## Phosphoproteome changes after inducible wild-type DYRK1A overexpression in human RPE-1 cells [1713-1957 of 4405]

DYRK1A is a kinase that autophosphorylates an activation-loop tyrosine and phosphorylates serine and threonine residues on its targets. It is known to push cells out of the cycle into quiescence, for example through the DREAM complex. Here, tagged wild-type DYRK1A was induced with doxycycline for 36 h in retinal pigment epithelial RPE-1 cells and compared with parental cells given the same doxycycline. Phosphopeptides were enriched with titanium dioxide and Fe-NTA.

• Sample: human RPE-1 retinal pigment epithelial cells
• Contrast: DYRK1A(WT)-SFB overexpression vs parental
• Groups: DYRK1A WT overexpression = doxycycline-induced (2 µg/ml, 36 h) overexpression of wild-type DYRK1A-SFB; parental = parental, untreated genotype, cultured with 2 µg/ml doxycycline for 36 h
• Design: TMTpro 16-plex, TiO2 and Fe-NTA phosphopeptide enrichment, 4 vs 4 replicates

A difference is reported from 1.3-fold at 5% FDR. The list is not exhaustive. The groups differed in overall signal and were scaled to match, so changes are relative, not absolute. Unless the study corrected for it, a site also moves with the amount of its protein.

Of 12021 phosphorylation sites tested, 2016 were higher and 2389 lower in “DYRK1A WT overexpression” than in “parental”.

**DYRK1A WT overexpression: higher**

| gene | residue | accession | factor | consistent replicates |
| --- | --- | --- | --- | --- |
| PIEZO1 | S1391 | Q92508 | 1.8× | 4/4 |
| MYOF | S174 | Q9NZM1 | 1.8× | 4/4 |
| PRRC2B | S226 | Q5JSZ5 | 1.8× | 4/4 |
| RRBP1 | S604 | Q9P2E9 | 1.8× | 4/4 |
| STK10 | S964 | O94804 | 1.8× | 4/4 |
| TP53RK | T8 | Q96S44 | 1.8× | 4/4 |
| RANBP2 | T1146 | P49792 | 1.8× | 4/4 |
| BAIAP2L1 | S414 | Q9UHR4 | 1.8× | 4/4 |
| ABLIM3 | S373 | O94929 | 1.8× | 4/4 |
| PUS1 | S415 | Q9Y606 | 1.8× | 4/4 |
| AKAP13 | T1149 | Q12802 | 1.8× | 4/4 |
| MTMR4 | S8 | Q9NYA4 | 1.8× | 4/4 |
| CMTM6 | T178 | Q9NX76 | 1.8× | 4/4 |
| SNX15 | T148 | Q9NRS6 | 1.8× | 4/4 |
| TNS1 | S1223 | Q9HBL0 | 1.8× | 4/4 |
| CIC | S768 | Q96RK0 | 1.8× | 4/4 |
| GTPBP4 | S468 | Q9BZE4 | 1.8× | 4/4 |
| KXD1 | T168 | Q9BQD3 | 1.8× | 4/4 |
| IRS2 | S365 | Q9Y4H2 | 1.8× | 4/4 |
| PRKAR2A | S395 | P13861 | 1.8× | 4/4 |
| ATXN2L | S680 | Q8WWM7 | 1.8× | 4/4 |
| PDLIM7 | T251 | Q9NR12 | 1.8× | 4/4 |
| CTTN | T399 | Q14247 | 1.8× | 4/4 |
| PLCD3 | S496 | Q8N3E9 | 1.8× | 4/4 |
| YTHDC2 | S1267 | Q9H6S0 | 1.8× | 4/4 |
| ADCY6 | S576 | O43306 | 1.8× | 4/4 |
| NRG1 | S402 | E7EX30 | 1.8× | 4/4 |
| PRICKLE2 | T534 | Q7Z3G6 | 1.8× | 4/4 |
| ICE1 | S1712 | Q9Y2F5 | 1.8× | 4/4 |
| ANKRD34A | S487 | Q69YU3 | 1.8× | 4/4 |
| RBM15 | S781 | Q96T37 | 1.8× | 4/4 |
| SLC2A11 | S487 | Q9BYW1 | 1.8× | 4/4 |
| FAM83G | S616 | A6ND36 | 1.8× | 4/4 |
| FTSJ3 | T573 | Q8IY81 | 1.8× | 4/4 |
| TJP1 | S1051 | Q07157 | 1.8× | 4/4 |
| HELZ | T1163 | P42694 | 1.8× | 4/4 |
| CPSF6 | T407 | Q16630 | 1.8× | 4/4 |
| ATP2B1 | T1165 | P20020 | 1.8× | 4/4 |
| PWP1 | S59 | Q13610 | 1.8× | 4/4 |
| PHLDB1 | S501 | Q86UU1 | 1.8× | 4/4 |
| PXN | T136 | P49023 | 1.8× | 4/4 |
| MAP1B | T1633 | P46821 | 1.8× | 4/4 |
| AIFM1 | S268 | O95831 | 1.8× | 4/4 |
| SRRM2 | S783 | Q9UQ35 | 1.8× | 4/4 |
| NMD3 | T470 | Q96D46 | 1.8× | 4/4 |
| KRT18 | S323 | P05783 | 1.8× | 4/4 |
| RYK | T226 | H0Y8A4 | 1.8× | 4/4 |
| FNDC3A | S203 | Q9Y2H6 | 1.8× | 4/4 |
| SLC9A1 | S693 | P19634 | 1.8× | 4/4 |
| IRS2 | S620 | Q9Y4H2 | 1.8× | 4/4 |
| SHC4 | S92 and/or T100 and/or S103 | Q6S5L8 | 1.8× | 4/4 |
| LMO7 | T1425 | Q8WWI1 | 1.8× | 4/4 |
| CYBRD1 | S260 | Q53TN4 | 1.8× | 4/4 |
| SORT1 | S819 | Q99523 | 1.8× | 4/4 |
| ANKRD17 | S1623 | O75179 | 1.8× | 4/4 |
| SEC13 | S309 | P55735 | 1.8× | 3/3 |
| PPP1R9A | S341 | Q9ULJ8 | 1.8× | 4/4 |
| NADK2 | S367 | Q4G0N4 | 1.8× | 4/4 |
| CCDC9 | S376 | Q9Y3X0 | 1.8× | 4/4 |
| PACSIN3 | S276 | Q9UKS6 | 1.8× | 4/4 |
| AKAP11 | S130 | Q9UKA4 | 1.8× | 4/4 |
| SRRM2 | S2694 | Q9UQ35 | 1.8× | 4/4 |
| BRAT1 | S742 | Q6PJG6 | 1.8× | 4/4 |
| TFRC | S34 | P02786 | 1.8× | 4/4 |
| STX7 | S75 | O15400 | 1.8× | 4/4 |
| GPR176 | S352 | Q14439 | 1.8× | 4/4 |
| MYBBP1A | S11 | Q9BQG0 | 1.8× | 4/4 |
| IKBKE | S664 | Q14164 | 1.8× | 4/4 |
| ITGAV | T1048 | P06756 | 1.8× | 4/4 |
| PSEN1 | S245 | E7ES96 | 1.8× | 4/4 |
| HIGD1A | S8 | Q9Y241 | 1.8× | 4/4 |
| EPN1 | S454 | Q9Y6I3 | 1.8× | 4/4 |
| SLIRP | S68 | Q9GZT3 | 1.8× | 4/4 |
| RALY | S135 | Q9UKM9 | 1.8× | 4/4 |
| RTN4 | S184 | Q9NQC3 | 1.8× | 4/4 |
| CRYBG3 | S1023 | Q68DQ2 | 1.7× | 4/4 |
| HNRNPA1 | S6 | P09651 | 1.7× | 4/4 |
| PDGFRB | S1104 | P09619 | 1.7× | 4/4 |
| IFI16 | S106 | Q16666 | 1.7× | 4/4 |
| PTPRO | S402 and/or S403 and/or S406 | Q16827 | 1.7× | 4/4 |
| MYO18A | S2007 | Q92614 | 1.7× | 4/4 |
| EGFR | S1121 | E9PFD7 | 1.7× | 4/4 |
| SEC16A | S2022 | O15027 | 1.7× | 3/3 |
| AAK1 | S637 | Q2M2I8 | 1.7× | 4/4 |
| ANKRA2 | Y115 | Q9H9E1 | 1.7× | 4/4 |
| ACTB | S14 | P60709 | 1.7× | 4/4 |
| PTPRM | S821 | P28827 | 1.7× | 4/4 |
| PHRF1 | S1034 | Q9P1Y6 | 1.7× | 4/4 |
| MAP4 | S1073 | P27816 | 1.7× | 4/4 |
| TNS1 | T985 | Q9HBL0 | 1.7× | 4/4 |
| KIDINS220 | S918 | Q9ULH0 | 1.7× | 4/4 |
| EGFR | S650 | E9PFD7 | 1.7× | 4/4 |
| TOMM20 | S138 | Q15388 | 1.7× | 4/4 |
| WDR3 | S241 | Q9UNX4 | 1.7× | 4/4 |
| MAP4 | S822 | P27816 | 1.7× | 4/4 |
| LMO7 | S1597 | Q8WWI1 | 1.7× | 4/4 |
| ROCK1 | S1105 | Q13464 | 1.7× | 4/4 |
| PODXL2 | S596 | Q9NZ53 | 1.7× | 4/4 |
| SYNPO | S833 | Q8N3V7 | 1.7× | 4/4 |
| PUM1 | S98 | Q14671 | 1.7× | 4/4 |
| EPRS1 | S747 | P07814 | 1.7× | 4/4 |
| RRAS2 | T190 | P62070 | 1.7× | 4/4 |
| PCYT1A | T325 | P49585 | 1.7× | 4/4 |
| WDR7 | S1154 | Q9Y4E6 | 1.7× | 4/4 |
| SRRM2 | S1073 | Q9UQ35 | 1.7× | 4/4 |
| IRS2 | T363 | Q9Y4H2 | 1.7× | 4/4 |
| WDR48 | S335 | Q8TAF3 | 1.7× | 4/4 |
| TNKS1BP1 | S1554 | Q9C0C2 | 1.7× | 4/4 |
| MTX1 | T39 | A0A0C4DFQ1 | 1.7× | 4/4 |
| BTN2A2 | S522 | Q8WVV5 | 1.7× | 4/4 |
| SON | S283 | P18583 | 1.7× | 4/4 |
| GPSM1 | S471 | Q86YR5 | 1.7× | 4/4 |
| CGNL1 | S283 | Q0VF96 | 1.7× | 4/4 |
| MYLK | S305 | Q15746 | 1.7× | 4/4 |
| SLC12A6 | S1032 | Q9UHW9 | 1.7× | 4/4 |
| ZNF639 | S88 | Q9UID6 | 1.7× | 4/4 |
| SYNPO | S685 | Q8N3V7 | 1.7× | 4/4 |
| LIMCH1 | S192 | Q9UPQ0 | 1.7× | 4/4 |
| NBAS | S473 | A2RRP1 | 1.7× | 4/4 |
| GLCCI1 | S105 | Q86VQ1 | 1.7× | 4/4 |
| CLOCK | S427 | O15516 | 1.7× | 4/4 |
| IRS2 | T350 | Q9Y4H2 | 1.7× | 4/4 |
| CBARP | S396 | Q8N350 | 1.7× | 4/4 |

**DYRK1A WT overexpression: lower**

| gene name | residue | accession | factor | consistent replicates |
| --- | --- | --- | --- | --- |
| FAM111A | S26 | Q96PZ2 | 2.2× | 4/4 |
| FLII | S856 | Q13045 | 2.2× | 4/4 |
| PRR11 | S242 | Q96HE9 | 2.2× | 4/4 |
| TRIP11 | S464 | Q15643 | 2.2× | 4/4 |
| ZC3HC1 | S24 | Q86WB0 | 2.2× | 4/4 |
| NCOA5 | S151 | Q9HCD5 | 2.2× | 4/4 |
| SKI | S343 | P12755 | 2.2× | 4/4 |
| POU2F1 | S448 | P14859 | 2.1× | 4/4 |
| ZC3HC1 | S321 | Q86WB0 | 2.1× | 4/4 |
| MAP4K4 | S5 | O95819 | 2.1× | 4/4 |
| NTHL1 | S14 | P78549 | 2.1× | 4/4 |
| SELK | S51 | F8WAX7 | 2.1× | 4/4 |
| PLEKHA6 | S940 | Q9Y2H5 | 2.1× | 4/4 |
| DCK | S15 | P27707 | 2.1× | 4/4 |
| ARL6IP6 | S65 | Q8N6S5 | 2.1× | 4/4 |
| TMPO | T355 | P42167 | 2.1× | 4/4 |
| ARHGEF16 | S227 and/or S230 | Q5VV41 | 2.1× | 4/4 |
| MAP3K20 | S633 | Q9NYL2 | 2.1× | 4/4 |
| PRPF8 | T2042 | Q6P2Q9 | 2.1× | 4/4 |
| C1orf86 | S89 | H7C3A6 | 2.1× | 4/4 |
| KLF6 | S171 | Q99612 | 2.1× | 4/4 |
| PNPLA2 | S428 | Q96AD5 | 2.1× | 4/4 |
| RRP1B | S736 | Q14684 | 2.1× | 4/4 |
| DNMBP | S996 | Q6XZF7 | 2.1× | 4/4 |
| TRIT1 | S455 | Q9H3H1 | 2.1× | 4/4 |
| RUNX1 | S21 | Q01196 | 2.1× | 4/4 |
| PPP1R14B | S32 | Q96C90 | 2.1× | 4/4 |
| ZC3H18 | T796 | Q86VM9 | 2.1× | 4/4 |
| RSL1D1 | T401 | O76021 | 2.1× | 4/4 |
| MKI67 | T1335 | P46013 | 2.1× | 4/4 |
| GIGYF1 | S157 | O75420 | 2.1× | 4/4 |
| RIF1 | S1663 | Q5UIP0 | 2.1× | 4/4 |
| KAT6A | S1089 | Q92794 | 2.1× | 4/4 |
| BRD1 | S814 | O95696 | 2.1× | 4/4 |
| CHEK1 | S331 | J3KN87 | 2.1× | 4/4 |
| CEP170 | S1270 | Q5SW79 | 2.1× | 4/4 |
| SURF6 | S138 | O75683 | 2.1× | 4/4 |
| CEP131 | S76 | Q9UPN4 | 2.1× | 4/4 |
| NCAPH2 | S208 | Q6IBW4 | 2.1× | 4/4 |
| HTT | S1199 | P42858 | 2.1× | 4/4 |
| NAV2 | S1296 | A0A0A0MTL4 | 2.1× | 4/4 |
| NUMA1 | S1831 | A0A087WY61 | 2.1× | 4/4 |
| AHNAK | S3412 | Q09666 | 2.1× | 4/4 |
| ERBIN | S857 | Q96RT1 | 2.1× | 4/4 |
| ABCF1 | S22 | Q8NE71 | 2.1× | 4/4 |
| HECTD1 | S1380 | Q9ULT8 | 2.1× | 4/4 |
| MBD3 | S85 | O95983 | 2.1× | 4/4 |
| XRCC6 | T455 | P12956 | 2.1× | 4/4 |
| DDX52 | S22 | Q9Y2R4 | 2.1× | 4/4 |
| KIF23 | T738 | Q02241 | 2.1× | 4/4 |
| TOP3A | S972 | Q13472 | 2.1× | 4/4 |
| NCOR2 | S1251 | C9JFD3 | 2.1× | 4/4 |
| FLYWCH2 | S21 | Q96CP2 | 2.1× | 4/4 |
| ZFC3H1 | S809 | O60293 | 2.1× | 4/4 |
| HUWE1 | T1927 | Q7Z6Z7 | 2.1× | 3/3 |
| RHEB | S175 | Q15382 | 2.1× | 4/4 |
| NUP153 | T699 | P49790 | 2.1× | 4/4 |
| RRP1B | S732 | Q14684 | 2.1× | 4/4 |
| DLGAP4 | T915 | Q9Y2H0 | 2.1× | 4/4 |
| SMC1A | S957 | Q14683 | 2.1× | 4/4 |
| DPYSL2 | S517 | Q16555 | 2.1× | 4/4 |
| NCAPG | S973 and/or S975 | Q9BPX3 | 2.1× | 4/4 |
| RANBP2 | S2510 | P49792 | 2.1× | 4/4 |
| CDK13 | S525 | Q14004 | 2.1× | 4/4 |
| CLN6 | S23 | Q9NWW5 | 2.1× | 4/4 |
| RYBP | S227 | Q8N488 | 2.1× | 4/4 |
| ZCCHC8 | S427 | Q6NZY4 | 2.1× | 4/4 |
| STMN1 | S4 | P16949 | 2.1× | 4/4 |
| CEP128 | S1008 | Q6ZU80 | 2.1× | 4/4 |
| ZNF318 | S1896 | Q5VUA4 | 2.1× | 4/4 |
| MYEF2 | S431 | Q9P2K5 | 2.1× | 4/4 |
| MACROH2A1 | T129 | O75367 | 2.1× | 4/4 |
| GLI2 | S808 | P10070 | 2.1× | 4/4 |
| GTSE1 | S171 | Q9NYZ3 | 2.1× | 4/4 |
| SYNM | S584 | O15061 | 2.1× | 4/4 |
| SHCBP1 | S273 | Q8NEM2 | 2.1× | 4/4 |
| SMC4 | S22 | Q9NTJ3 | 2.1× | 4/4 |
| CCDC71 | S208 | Q8IV32 | 2.1× | 4/4 |
| RIF1 | S1688 | Q5UIP0 | 2.1× | 4/4 |
| RAB3IL1 | S179 | Q8TBN0 | 2.1× | 4/4 |
| CAP2 | S301 | P40123 | 2.1× | 4/4 |
| SIPA1L3 | S1382 | O60292 | 2.1× | 4/4 |
| PCM1 | S68 | Q15154 | 2.1× | 4/4 |
| SH3PXD2A | S694 | H0Y507 | 2.1× | 4/4 |
| MKI67 | S2105 | P46013 | 2.1× | 4/4 |
| LEMD3 | S331 | Q9Y2U8 | 2.1× | 4/4 |
| MAP2 | S821 | P11137 | 2.1× | 4/4 |
| BCL9L | S1010 | Q86UU0 | 2.1× | 4/4 |
| THAP4 | S239 | Q8WY91 | 2.1× | 4/4 |
| NCL | T84 | P19338 | 2.1× | 4/4 |
| TANK | S117 | Q92844 | 2.1× | 4/4 |
| PKN1 | T202 | Q16512 | 2.1× | 4/4 |
| LMNA | T409 | P02545 | 2.1× | 3/3 |
| SRSF2 | S101 | Q01130 | 2.1× | 4/4 |
| HTATSF1 | S387 | O43719 | 2.1× | 4/4 |
| NFIC | S273 | P08651 | 2.1× | 4/4 |
| SMC4 | S27 | Q9NTJ3 | 2.1× | 4/4 |
| MAP4 | S636 | P27816 | 2.1× | 4/4 |
| MATR3 | S4 | P43243 | 2.1× | 4/4 |
| PBRM1 | S131 | Q86U86 | 2.1× | 4/4 |
| SMCR8 | S492 | Q8TEV9 | 2.1× | 4/4 |
| RBM39 | S117 | Q14498 | 2.1× | 4/4 |
| RAD54L2 | S674 | Q9Y4B4 | 2.1× | 4/4 |
| ALYREF | S94 | Q86V81 | 2.1× | 4/4 |
| DMAP1 | T445 | Q9NPF5 | 2.1× | 4/4 |
| DPYSL2 | T509 | Q16555 | 2.1× | 4/4 |
| AGAP1 | S422 | Q9UPQ3 | 2.1× | 4/4 |
| ZBTB44 | S194 | Q8NCP5 | 2.1× | 4/4 |
| RBMX | S316 | P38159 | 2.1× | 4/4 |
| KAT7 | S102 | O95251 | 2.1× | 4/4 |
| NCL | T92 | P19338 | 2.1× | 4/4 |
| PCBP2 | S173 | Q15366 | 2.1× | 4/4 |
| SLX4IP | S213 | Q5VYV7 | 2.1× | 4/4 |
| H2AX | S140 | P16104 | 2.1× | 4/4 |
| PLEKHA6 | S867 | Q9Y2H5 | 2× | 4/4 |
| MARK3 | S434 | A0A0A0MSZ1 | 2× | 4/4 |
| BCORL1 | S199 | A0A075B6Q3 | 2× | 4/4 |
| GPNMB | S542 | Q14956 | 2× | 4/4 |
| NCOR1 | S1379 | A0A088AWL3 | 2× | 4/4 |
| ZNF609 | T746 | O15014 | 2× | 4/4 |
| RB1 | T826 | P06400 | 2× | 4/4 |
| SPAG9 | T418 | O60271 | 2× | 4/4 |